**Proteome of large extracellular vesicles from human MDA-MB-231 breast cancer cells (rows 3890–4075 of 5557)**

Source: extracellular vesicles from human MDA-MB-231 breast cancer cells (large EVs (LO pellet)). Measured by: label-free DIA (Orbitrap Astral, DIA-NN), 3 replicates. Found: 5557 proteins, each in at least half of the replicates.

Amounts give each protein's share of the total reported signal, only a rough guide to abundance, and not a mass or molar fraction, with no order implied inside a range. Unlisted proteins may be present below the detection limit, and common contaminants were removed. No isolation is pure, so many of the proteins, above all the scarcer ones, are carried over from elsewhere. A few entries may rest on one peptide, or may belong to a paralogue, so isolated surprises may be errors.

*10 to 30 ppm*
- AARSD1	known location: cytoplasm
- ABCA3	known location: endosome and multivesicular body membrane
- ABCG2	known location: cell membrane and apical cell membrane
- ABHD4
- ACIN1	known location: nucleus and nucleoplasm
- ACOT8	known location: peroxisome
- ADCY3	known location: cell membrane and cytoplasm
- ADCY9	known location: cell membrane
- ADGRG1	known location: cell membrane and secreted
- ALPP	known location: cell membrane
- AMIGO2	known location: cell membrane and nucleus
- ANKH	known location: cell membrane
- AP4E1	known location: Golgi
- ARAP1	known location: cytoplasm and Golgi
- ARHGEF10
- ARMC6
- ARMH3	known location: Golgi and cytoplasm
- ASS1	known location: cytoplasm and cytosol
- ATG7	known location: cytoplasm and preautophagosomal structure
- ATP10D	known location: cell membrane and endoplasmic reticulum
- BCAR3	known location: cytoplasm and cell junction
- BCL2L1	known location: mitochondrion and cytoplasmic vesicle
- BMPR1A	known location: cell membrane and cell surface
- BPTF	known location: cytoplasm and nucleus
- BSCL2	known location: endoplasmic reticulum and lipid droplet
- BYSL	known location: cytoplasm and nucleus
- CAMLG	known location: endoplasmic reticulum
- CCNYL1	known location: cell membrane
- CCPG1	known location: cytoplasmic granule membrane
- CD22	known location: cell membrane
- CD2BP2	known location: cytoplasm and nucleus
- CDH11	known location: cell membrane
- CDK16	known location: cytoplasm and cytoplasmic vesicle
- CEP97	known location: cytoplasm and cytoskeleton
- CHST12	known location: Golgi
- CIAPIN1	known location: cytoplasm and nucleus
- CLDN11	known location: cell junction and tight junction
- CNOT3	known location: cytoplasm and nucleus
- COG1	known location: Golgi
- COG2	known location: Golgi
- COMTD1	known location: membrane
- COQ2	known location: mitochondrion
- COQ6	known location: mitochondrion and Golgi
- CRIM1	known location: secreted and cell membrane
- CRYZL1	known location: early endosome
- CSNK1G1	known location: cytoplasm
- CTDSP2	known location: nucleus
- DCAF13	known location: nucleus and nucleolus
- DCAF16	known location: nucleus
- DDX19A	known location: cytoplasm and nucleus
- DENND10P1	known location: late endosome
- DHRS4	known location: peroxisome and nucleus
- DIS3	known location: cytoplasm and nucleus
- DIS3L2	known location: cytoplasm and p-body
- DKC1	known location: nucleus and nucleolus
- DOCK2	known location: endomembrane system and cytoplasm
- EPS8	known location: cytoplasm and cell cortex
- ERCC2	known location: nucleus and cytoplasm
- FAM3A	known location: secreted
- FAM98B	known location: nucleus and cytoplasm
- FBXL20	known location: cytoplasm
- FERMT1	known location: cytoplasm and cytoskeleton
- FJX1	known location: secreted
- FNIP1	known location: lysosome and cytoplasm
- FPGS	known location: mitochondrion and cytoplasm
- FPR1	known location: cell membrane
- FRMD4A	known location: cytoplasm and cytoskeleton
- GALE
- GALK1
- GCNT1	known location: Golgi
- GFM2	known location: mitochondrion
- GNA12	known location: cell membrane and lateral cell membrane
- GPHN	known location: postsynaptic cell membrane and cell membrane
- H3Y1	known location: nucleus and chromosome
- HBEGF	known location: secreted and extracellular space
- HPS6	known location: microsome membrane and cytoplasm
- IBA57	known location: mitochondrion
- IL18	known location: cytoplasm and cytosol
- IMMP1L	known location: mitochondrion
- KCTD3	known location: cell membrane
- KDELR1	known location: Golgi and cytoplasmic vesicle
- KIF2A	known location: cytoplasm and cytoskeleton
- LAYN	known location: membrane
- LCN2	known location: secreted and cytoplasmic granule lumen
- LMO7
- LRP12	known location: membrane and coated pit
- MAGI1	known location: cell junction and tight junction
- MFN1	known location: mitochondrion and cytoplasm
- MFSD14B	known location: membrane
- MICAL2	known location: nucleus and cytoplasm
- MIEF1	known location: mitochondrion
- MINPP1	known location: endoplasmic reticulum and secreted
- MOB3A
- MPV17L2	known location: membrane and mitochondrion
- MRPL16	known location: mitochondrion
- MRPS15	known location: mitochondrion
- MRPS26	known location: mitochondrion
- MTIF2	known location: mitochondrion
- MTMR12	known location: cytoplasm and sarcoplasmic reticulum
- NARS2	known location: mitochondrion
- NCAM1	known location: cell membrane and secreted
- NCAPG2	known location: nucleus
- NDUFS4	known location: mitochondrion
- NEDD4	known location: cytoplasm and nucleus
- NHLRC3	known location: secreted
- NSUN4	known location: mitochondrion
- NUDT9	known location: mitochondrion
- OLFML3	known location: secreted
- OPHN1	known location: postsynapse and presynapse
- OPTN	known location: cytoplasm and perinuclear region
- OSGEP	known location: cytoplasm and nucleus
- OXCT1	known location: mitochondrion
- PAK4	known location: cytoplasm
- PARS2	known location: mitochondrion
- PCM1	known location: cytoplasm and cytoskeleton
- PDCD1LG2	known location: secreted and endomembrane system
- PDE10A	known location: cytoplasm and cytosol
- PDPK1	known location: cytoplasm and nucleus
- PDSS2	known location: mitochondrion
- PDZD11	known location: secreted and cytoplasm
- PEDS1	known location: endoplasmic reticulum
- PFN2	known location: cytoplasm and cytoskeleton
- PHF1	known location: nucleus and cytoplasm
- PKN1	known location: cytoplasm and nucleus
- PNPLA6	known location: endoplasmic reticulum
- POLG2	known location: mitochondrion
- PPFIBP1	known location: cytoplasm and cell cortex
- PPIL1	known location: nucleus
- PPOX	known location: mitochondrion
- PPP2R5C	known location: nucleus and chromosome
- PWP2	known location: nucleus and nucleolus
- RAD50	known location: nucleus and chromosome
- RAE1	known location: cytoplasm and nucleus
- RASAL2
- RFC4	known location: nucleus
- RHOBTB3	known location: Golgi
- RICTOR	known location: cell membrane and endoplasmic reticulum
- RNASET2	known location: secreted and lysosome
- RNF123	known location: cytoplasm
- RPS6KA1	known location: nucleus and cytoplasm
- SAE1	known location: nucleus
- SAMHD1	known location: nucleus and chromosome
- SCAP	known location: endoplasmic reticulum and Golgi
- SDAD1	known location: nucleus and nucleolus
- SDC2	known location: membrane
- SERAC1	known location: mitochondrion and endoplasmic reticulum
- SERPINA12	known location: secreted
- SHTN1	known location: perikaryon and cell projection
- SLC25A15	known location: mitochondrion
- SLC25A46	known location: mitochondrion
- SLC30A6	known location: Golgi
- SMARCA4	known location: nucleus
- SMC3	known location: nucleus and chromosome
- SMDT1	known location: mitochondrion
- SMN1	known location: nucleus and gem
- SNX8	known location: early endosome membrane
- SPAG5	known location: cytoplasm and cytoskeleton
- STK16	known location: cytoplasm and perinuclear region
- SYNJ2	known location: cytoplasm and cell membrane
- TAGLN	known location: cytoplasm
- TBCE	known location: cytoplasm and cytoskeleton
- TEKTL1	known location: cytoplasm and cytoskeleton
- TENM3	known location: cell membrane and cell projection
- TFB2M	known location: mitochondrion
- TGFB1	known location: secreted and extracellular space
- TIMM17A	known location: mitochondrion
- TMEM44	known location: membrane
- TMSB4X	known location: cytoplasm and cytoskeleton
- TRAPPC1	known location: Golgi and endoplasmic reticulum
- TRAPPC4	known location: postsynaptic cell membrane and Golgi
- TRAPPC6B	known location: Golgi and endoplasmic reticulum
- TRMT5	known location: mitochondrion and nucleus
- TRUB1	known location: nucleus and cytoplasm
- TSC2	known location: lysosome and cytoplasm
- TTI2
- U2SURP	known location: nucleus
- UBL4A	known location: cytoplasm and cytosol
- UBR1	known location: cytoplasm and cytosol
- UBXN7	known location: nucleus
- UPF2	known location: cytoplasm and perinuclear region
- UVRAG	known location: late endosome and lysosome
- VEZT	known location: cell membrane and cell projection
- VMA12	known location: cytoplasmic vesicle and copi-coated vesicle membrane
- VPS33B	known location: late endosome membrane and lysosome
- VTI1A	known location: cytoplasmic vesicle and Golgi
- YY1	known location: nucleus